TALDO1 (Transaldolase) in Felis catus [A0A5F5XJB4]

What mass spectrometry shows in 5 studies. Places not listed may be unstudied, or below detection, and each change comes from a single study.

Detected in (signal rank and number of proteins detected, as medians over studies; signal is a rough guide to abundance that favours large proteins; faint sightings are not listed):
- renal medulla [rank 240 of 2400 (1 study)]
- renal cortex [rank 500 of 2600 (1 study)]
- oocytes [rank 720 of 3200 (1 study)]
- connective tissue [rank 610 of 1800 (1 study)]
- brain [rank 610 of 1300 (1 study)]
- blood serum [rank 700 of 1600 (1 study)]